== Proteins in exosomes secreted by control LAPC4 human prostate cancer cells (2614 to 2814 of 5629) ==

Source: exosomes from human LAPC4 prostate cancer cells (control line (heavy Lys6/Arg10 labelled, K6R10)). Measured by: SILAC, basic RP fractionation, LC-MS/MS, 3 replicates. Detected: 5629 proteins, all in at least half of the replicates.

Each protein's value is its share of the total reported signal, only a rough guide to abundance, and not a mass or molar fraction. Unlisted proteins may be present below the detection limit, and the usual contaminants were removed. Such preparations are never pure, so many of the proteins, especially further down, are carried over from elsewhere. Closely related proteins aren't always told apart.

Gene,Accession,Protein name,Share (ppm),Known location
UCHL5,Q9Y5K5,Ubiquitin carboxyl-terminal hydrolase isozyme L5,22,cytoplasm and nucleus
SAE1,Q9UBE0,SUMO-activating enzyme subunit 1,22,nucleus
HSCB,Q8IWL3,Iron-sulfur cluster co-chaperone protein HscB,22,cytoplasm and mitochondrion
TMEM11,P17152,"Transmembrane protein 11, mitochondrial",22,mitochondrion
MAP1S,Q66K74,Microtubule-associated protein 1S,21,nucleus and cytoplasm
STXBP2,Q15833,Syntaxin-binding protein 2,21,
NOC4L,Q9BVI4,Nucleolar complex protein 4 homolog,21,nucleus and nucleolus
PPID,Q08752,Peptidyl-prolyl cis-trans isomerase D,21,cytoplasm and nucleus
TSNAX,Q99598,Translin-associated protein X,21,cytoplasm and perinuclear region
CAPRIN1,Q14444,Caprin-1,21,cytoplasm and cytoplasmic ribonucleoprotein granule
BMP1,P13497,Bone morphogenetic protein 1,21,Golgi and secreted
GTPBP10,A4D1E9,GTP-binding protein 10,21,nucleus and nucleolus
NUDT2,P50583,Bis(5'-nucleosyl)-tetraphosphatase [asymmetrical],21,
NUCKS1,Q9H1E3,Nuclear ubiquitous casein and cyclin-dependent kinase substrate 1,21,nucleus and chromosome
RNF114,Q9Y508,E3 ubiquitin-protein ligase RNF114,21,cytoplasm and nucleus
MTMR1,Q13613,Phosphatidylinositol-3-phosphate phosphatase MTMR1,21,cell membrane and cytoplasm
PIGK,Q92643,GPI-anchor transamidase,21,endoplasmic reticulum
TJP2,Q9UDY2,Tight junction protein 2,21,cell junction and adherens junction
BCLAF1,Q9NYF8,Bcl-2-associated transcription factor 1,21,cytoplasm and nucleus
VPS18,Q9P253,Vacuolar protein sorting-associated protein 18 homolog,21,late endosome membrane and lysosome
RDH14,Q9HBH5,Retinol dehydrogenase 14,21,
KHNYN,O15037,Protein KHNYN,21,
CXCR4,P61073,C-X-C chemokine receptor type 4,21,cell membrane and cell junction
ARMC6,Q6NXE6,Armadillo repeat-containing protein 6,21,
NDUFC2,O95298,NADH dehydrogenase [ubiquinone] 1 subunit C2,21,mitochondrion
GUK1,Q16774,Guanylate kinase,21,photoreceptor inner segment and cytoplasm
VARS2,Q5ST30,"Valine--tRNA ligase, mitochondrial",21,mitochondrion
TOR1B,O14657,Torsin-1B,21,endoplasmic reticulum and nucleus
NDUFB5,O43674,"NADH dehydrogenase [ubiquinone] 1 beta subcomplex subunit 5, mitochondrial",21,mitochondrion
STK4,Q13043,Serine/threonine-protein kinase 4,21,cytoplasm and nucleus
MRPL46,Q9H2W6,Large ribosomal subunit protein mL46,21,mitochondrion
APPL1,Q9UKG1,DCC-interacting protein 13-alpha,21,early endosome membrane and nucleus
AFG2B,Q9BVQ7,ATPase family gene 2 protein homolog B,21,cytoplasm and cytoskeleton
ATP2C1,P98194,Calcium-transporting ATPase type 2C member 1,21,Golgi
VAV2,P52735,Guanine nucleotide exchange factor VAV2,21,
POLD2,P49005,DNA polymerase delta subunit 2,21,nucleus
CDCA3,Q99618,Cell division cycle-associated protein 3,21,cytoplasm and cytosol
SYMPK,Q92797,Symplekin,21,cytoplasm and cytoskeleton
RBM8A,Q9Y5S9,RNA-binding protein 8A,21,nucleus and cytoplasm
AS3MT,Q9HBK9,Arsenite methyltransferase,21,cytoplasm and cytosol
GSS,P48637,Glutathione synthetase,21,
HDAC6,Q9UBN7,Protein deacetylase HDAC6,21,cytoplasm and cytoskeleton
TNFAIP2,Q03169,Tumor necrosis factor alpha-induced protein 2,21,
DBT,P11182,"Lipoamide acyltransferase component of branched-chain alpha-keto acid dehydrogenase complex, mitochondrial",21,mitochondrion
QTRT2,Q9H974,Queuine tRNA-ribosyltransferase accessory subunit 2,21,cytoplasm and mitochondrion
CCAR2,Q8N163,Cell cycle and apoptosis regulator protein 2,21,nucleus and cytoplasm
ANP32A,P39687,Acidic leucine-rich nuclear phosphoprotein 32 family member A,21,nucleus and cytoplasm
BRAT1,Q6PJG6,Integrator complex assembly factor BRAT1,21,nucleus and cytoplasm
ATP6V1G1,O75348,V-type proton ATPase subunit G 1,21,apical cell membrane
CZIB,Q9NWV4,CXXC motif containing zinc binding protein,21,
PIGN,O95427,GPI ethanolamine phosphate transferase 1,21,endoplasmic reticulum
CEPT1,Q9Y6K0,Choline/ethanolaminephosphotransferase 1,21,endoplasmic reticulum and nucleus
STAG2,Q8N3U4,Cohesin subunit SA-2,20,nucleus and chromosome
NAGK,Q9UJ70,N-acetyl-D-glucosamine kinase,20,
TRIM32,Q13049,E3 ubiquitin-protein ligase TRIM32,20,cytoplasm and mitochondrion
PCK2,Q16822,"Phosphoenolpyruvate carboxykinase [GTP], mitochondrial",20,mitochondrion
ADAM17,P78536,Disintegrin and metalloproteinase domain-containing protein 17,20,cell membrane
KIAA0319L,Q8IZA0,Dyslexia-associated protein KIAA0319-like protein,20,cytoplasmic granule membrane and Golgi
DDX41,Q9UJV9,Probable ATP-dependent RNA helicase DDX41,20,nucleus and cytoplasm
CPSF3,Q9UKF6,Cleavage and polyadenylation specificity factor subunit 3,20,nucleus
CDC27,P30260,Cell division cycle protein 27 homolog,20,nucleus and cytoplasm
SLC16A10,Q8TF71,Monocarboxylate transporter 10,20,cell membrane and basolateral cell membrane
CERS6,Q6ZMG9,Ceramide synthase 6,20,endoplasmic reticulum
NUP54,Q7Z3B4,Nucleoporin p54,20,nucleus and nuclear pore complex
MRRF,Q96E11,"Ribosome-recycling factor, mitochondrial",20,mitochondrion
HCFC1,P51610,Host cell factor 1,20,cytoplasm and nucleus
VAMP8,Q9BV40,Vesicle-associated membrane protein 8,20,lysosome and early endosome membrane
PKP4,Q99569,Plakophilin-4,20,cell junction and desmosome
CSNK1G2,P78368,Casein kinase I isoform gamma-2,20,cytoplasm and cell cortex
ATRIP,Q8WXE1,ATR-interacting protein,20,nucleus
HACL1,Q9UJ83,2-hydroxyacyl-CoA lyase 1,20,peroxisome
DBR1,Q9UK59,Lariat debranching enzyme,20,nucleus
TNFRSF10A,O00220,Tumor necrosis factor receptor superfamily member 10A,20,cell membrane and membrane raft
PPP3R1,P63098,Calcineurin subunit B type 1,20,cytoplasm and cytosol
GBE1,Q04446,"1,4-alpha-glucan-branching enzyme",20,
WLS,Q5T9L3,Protein wntless homolog,20,Golgi and cytoplasmic vesicle membrane
ECSIT,Q9BQ95,"Evolutionarily conserved signaling intermediate in Toll pathway, mitochondrial",20,cytoplasm and nucleus
SPC25,Q9HBM1,Kinetochore protein Spc25,20,nucleus and chromosome
UQCC2,Q9BRT2,Ubiquinol-cytochrome c reductase complex assembly factor 2,20,mitochondrion
CHUK,O15111,Inhibitor of nuclear factor kappa-B kinase subunit alpha,20,cytoplasm and nucleus
TUBB1,Q9H4B7,Tubulin beta-1 chain,20,cytoplasm and cytoskeleton
RNF149,Q8NC42,E3 ubiquitin-protein ligase RNF149,20,membrane
ENSA,O43768,Alpha-endosulfine,20,cytoplasm
CLPB,Q9H078,Mitochondrial disaggregase,20,mitochondrion
BCKDHA,P12694,"2-oxoisovalerate dehydrogenase subunit alpha, mitochondrial",20,mitochondrion
HTRA2,O43464,"Serine protease HTRA2, mitochondrial",20,mitochondrion and endoplasmic reticulum
A1BG,P04217,Alpha-1B-glycoprotein,20,secreted
NXN,Q6DKJ4,Nucleoredoxin,20,cytoplasm and cytosol
SH3GLB2,Q9NR46,Endophilin-B2,20,cytoplasm
PLK1,P53350,Serine/threonine-protein kinase PLK1,20,nucleus and chromosome
MAP2K3,P46734,Dual specificity mitogen-activated protein kinase kinase 3,20,
CIRBP,Q14011,Cold-inducible RNA-binding protein,20,nucleus and nucleoplasm
SLC6A15,Q9H2J7,Sodium-dependent neutral amino acid transporter B(0)AT2,20,membrane
PDP1,Q9P0J1,"[Pyruvate dehydrogenase [acetyl-transferring]]-phosphatase 1, mitochondrial",20,mitochondrion
VPS45,Q9NRW7,Vacuolar protein sorting-associated protein 45,20,Golgi and endosome membrane
TMEM63B,Q5T3F8,Mechanosensitive cation channel TMEM63B,20,cell membrane and endoplasmic reticulum
PSMB2,P49721,Proteasome subunit beta type-2,20,cytoplasm and nucleus
MRPS24,Q96EL2,Small ribosomal subunit protein uS3m,20,mitochondrion
PON2,Q15165,Serum paraoxonase/arylesterase 2,20,membrane
CTCF,P49711,Transcriptional repressor CTCF,20,nucleus and nucleoplasm
BOP1,Q14137,Ribosome biogenesis protein BOP1,20,nucleus and nucleolus
AURKB,Q96GD4,Aurora kinase B,20,nucleus and chromosome
LSM12,Q3MHD2,Protein LSM12,19,cytoplasm
IMPA1,P29218,Inositol monophosphatase 1,19,cytoplasm
TIMM23/TIMM23B,O14925,Mitochondrial import inner membrane translocase subunit Tim23,19,mitochondrion
TUBB3,Q13509,Tubulin beta-3 chain,19,cytoplasm and cytoskeleton
SMAP1,Q8IYB5,Stromal membrane-associated protein 1,19,cell membrane
VPS52,Q8N1B4,Vacuolar protein sorting-associated protein 52 homolog,19,Golgi and endosome membrane
CUTA,O60888,Protein CutA,19,
CARS2,Q9HA77,"Probable cysteine--tRNA ligase, mitochondrial",19,mitochondrion
PRR12,Q9ULL5,Proline-rich protein 12,19,nucleus and postsynaptic density
EXOC6,Q8TAG9,Exocyst complex component 6,19,cytoplasm and perinuclear region
MRPL41,Q8IXM3,Large ribosomal subunit protein mL41,19,mitochondrion
LYPLAL1,Q5VWZ2,Lysophospholipase-like protein 1,19,cytoplasm and cytosol
IPO9,Q96P70,Importin-9,19,cytoplasm and nucleus
TNPO2,O14787,Transportin-2,19,cytoplasm and nucleus
TMEM192,Q8IY95,Transmembrane protein 192,19,lysosome and late endosome
TGFBR1,P36897,TGF-beta receptor type-1,19,cell membrane and cell junction
USP24,Q9UPU5,Ubiquitin carboxyl-terminal hydrolase 24,19,
DRAP1,Q14919,Dr1-associated corepressor,19,nucleus
IBA57,Q5T440,"Iron-sulfur cluster assembly factor IBA57, mitochondrial",19,mitochondrion
RAP2A,P10114,Ras-related protein Rap-2a,19,midbody and cell projection
GPM6A,P51674,Neuronal membrane glycoprotein M6-a,19,cell membrane and cell projection
ZNF888/ZNF468/ZNF765/…,P0CJ79,Zinc finger protein 888,19,nucleus
REPS1,Q96D71,RalBP1-associated Eps domain-containing protein 1,19,membrane and clathrin-coated pit
ADAMTS2,O95450,A disintegrin and metalloproteinase with thrombospondin motifs 2,19,secreted and extracellular space
WIPI2,Q9Y4P8,WD repeat domain phosphoinositide-interacting protein 2,19,preautophagosomal structure membrane
RAPH1,Q70E73,Ras-associated and pleckstrin homology domains-containing protein 1,19,cell membrane and cell projection
FNBP1L,Q5T0N5,Formin-binding protein 1-like,19,cytoplasm and cytoskeleton
COASY,Q13057,Bifunctional coenzyme A synthase,19,cytoplasm and mitochondrion
DHX36,Q9H2U1,ATP-dependent DNA/RNA helicase DHX36,19,nucleus and cytoplasm
MSI2,Q96DH6,RNA-binding protein Musashi homolog 2,19,cytoplasm
SPTLC2,O15270,Serine palmitoyltransferase 2,19,endoplasmic reticulum
LANCL2,Q9NS86,LanC-like protein 2,19,nucleus and cytoplasm
ATP6AP2,O75787,Renin receptor,19,endoplasmic reticulum and lysosome
SPRYD4,Q8WW59,SPRY domain-containing protein 4,19,
APOBEC3C,Q9NRW3,DNA dC->dU-editing enzyme APOBEC-3C,19,nucleus and cytoplasm
VBP1,P61758,Prefoldin subunit 3,19,cytoplasm and nucleus
USP15,Q9Y4E8,Ubiquitin carboxyl-terminal hydrolase 15,19,cytoplasm and nucleus
SPP1,P10451,Osteopontin,19,secreted
JPT1,Q9UK76,Jupiter microtubule associated homolog 1,19,nucleus and cytoplasm
EXOC6B,Q9Y2D4,Exocyst complex component 6B,19,
PUM1,Q14671,Pumilio homolog 1,19,cytoplasm and p-body
WDR36,Q8NI36,WD repeat-containing protein 36,19,nucleus and nucleolus
OXSM,Q9NWU1,"3-oxoacyl-[acyl-carrier-protein] synthase, mitochondrial",19,mitochondrion
PLEKHA5,Q9HAU0,Pleckstrin homology domain-containing family A member 5,19,cytoplasm
CCDC124,Q96CT7,Coiled-coil domain-containing protein 124,19,cytoplasm and cytoskeleton
PEX14,O75381,Peroxisomal membrane protein PEX14,19,peroxisome
PAAF1,Q9BRP4,Proteasomal ATPase-associated factor 1,19,
KIDINS220,Q9ULH0,Kinase D-interacting substrate of 220 kDa,19,membrane and late endosome
FLVCR1,Q9Y5Y0,Choline/ethanolamine transporter FLVCR1,19,cell membrane and mitochondrion
BTF3,P20290,Transcription factor BTF3,19,cytoplasm and nucleus
WNT11,O96014,Protein Wnt-11,19,secreted and extracellular space
EHHADH,Q08426,Peroxisomal bifunctional enzyme,19,peroxisome
U2SURP,O15042,U2 snRNP-associated SURP motif-containing protein,19,nucleus
SLC4A7,Q9Y6M7,Sodium bicarbonate cotransporter 3,19,basolateral cell membrane and apical cell membrane
NXF1,Q9UBU9,Nuclear RNA export factor 1,19,nucleus and nucleoplasm
SNRPA1,P09661,U2 small nuclear ribonucleoprotein A',19,nucleus
SYNGR1,O43759,Synaptogyrin-1,19,cytoplasmic vesicle and secretory vesicle
SDK1,Q7Z5N4,Protein sidekick-1,19,cell membrane and synapse
FBLL1,A6NHQ2,RNA 2'-O-methyltransferase FBLL1,19,nucleus and nucleolus
POLE3,Q9NRF9,DNA polymerase epsilon subunit 3,18,nucleus
UQCR10,Q9UDW1,Cytochrome b-c1 complex subunit 9,18,mitochondrion
FANCD2,Q9BXW9,Fanconi anemia group D2 protein,18,nucleus
RANBP9,Q96S59,Ran-binding protein 9,18,cytoplasm and nucleus
PLP2,Q04941,Proteolipid protein 2,18,membrane
TMEM94,Q12767,Transmembrane protein 94,18,endoplasmic reticulum
TLNRD1,Q9H1K6,Talin rod domain-containing protein 1,18,
DDX23,Q9BUQ8,Probable ATP-dependent RNA helicase DDX23,18,nucleus and chromosome
TRAFD1,O14545,TRAF-type zinc finger domain-containing protein 1,18,
NDUFAF7,Q7L592,"Protein arginine methyltransferase NDUFAF7, mitochondrial",18,mitochondrion
RBM28,Q9NW13,RNA-binding protein 28,18,nucleus and nucleolus
SERINC1,Q9NRX5,Serine incorporator 1,18,endoplasmic reticulum
SPCS1,Q9Y6A9,Signal peptidase complex subunit 1,18,endoplasmic reticulum
ARHGEF1,Q92888,Rho guanine nucleotide exchange factor 1,18,cytoplasm and membrane
SRPK1,Q96SB4,SRSF protein kinase 1,18,cytoplasm and nucleus
YTHDC1,Q96MU7,YTH domain-containing protein 1,18,nucleus
SHTN1,A0MZ66,Shootin-1,18,perikaryon and cell projection
LIMA1,Q9UHB6,LIM domain and actin-binding protein 1,18,cytoplasm and cell junction
EMC7,Q9NPA0,Endoplasmic reticulum membrane protein complex subunit 7,18,endoplasmic reticulum
RPIA,P49247,Ribose-5-phosphate isomerase,18,
PSIP1,O75475,PC4 and SFRS1-interacting protein,18,nucleus
BRI3BP,Q8WY22,BRI3-binding protein,18,mitochondrion
WASF1,Q92558,Actin-binding protein WASF1,18,cytoplasm and cytoskeleton
DNAJC2,Q99543,DnaJ homolog subfamily C member 2,18,nucleus and cytoplasm
NOC3L,Q8WTT2,Nucleolar complex protein 3 homolog,18,nucleus and nucleolus
PSME4,Q14997,Proteasome activator complex subunit 4,18,cytoplasm and cytosol
ETHE1,O95571,"Persulfide dioxygenase ETHE1, mitochondrial",18,cytoplasm and nucleus
DCAF13,Q9NV06,DDB1- and CUL4-associated factor 13,18,nucleus and nucleolus
ELMO2,Q96JJ3,Engulfment and cell motility protein 2,18,cytoplasm and cytosol
PPM1A,P35813,Protein phosphatase 1A,18,nucleus and cytoplasm
UTP4,Q969X6,U3 small nucleolar RNA-associated protein 4 homolog,18,nucleus and nucleolus
MAK16,Q9BXY0,Protein MAK16 homolog,18,nucleus and nucleolus
ZC3H13,Q5T200,Zinc finger CCCH domain-containing protein 13,18,nucleus and nucleoplasm
CHCHD2/CHCHD2P9,Q9Y6H1,Coiled-coil-helix-coiled-coil-helix domain-containing protein 2,18,nucleus and mitochondrion
RPA3,P35244,Replication protein A 14 kDa subunit,18,nucleus
XRCC1,P18887,DNA repair protein XRCC1,18,nucleus and chromosome
SMG1,Q96Q15,Serine/threonine-protein kinase SMG1,18,nucleus and cytoplasm
CCDC51,Q96ER9,Mitochondrial potassium channel,18,mitochondrion
GFM2,Q969S9,"Ribosome-releasing factor 2, mitochondrial",18,mitochondrion
MAOB,P27338,Amine oxidase [flavin-containing] B,18,mitochondrion